# PF3D7_0407300 – Transcription factor, putative in Plasmodium falciparum

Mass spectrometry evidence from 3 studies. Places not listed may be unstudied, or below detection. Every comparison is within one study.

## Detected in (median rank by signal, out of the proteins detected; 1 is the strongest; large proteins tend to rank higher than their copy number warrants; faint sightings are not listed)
- asexual blood stage (Plasmodium falciparum with Homo sapiens) — rank 2400 of 5900 (1 study)
- cultured cells — rank 2100 of 3500 (1 study)
- gametocytes — rank 3200 of 4700 (1 study)

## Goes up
- Plasmodium falciparum gametocytes in cultured human red blood cells | GD1 knockout vs wild type, day 5 | 2.1-fold (n=5)
- Plasmodium falciparum IGP2 gametocytes in cultured human red blood cells | DPL deletion vs wild type, day 9 | 1.6-fold (n=4)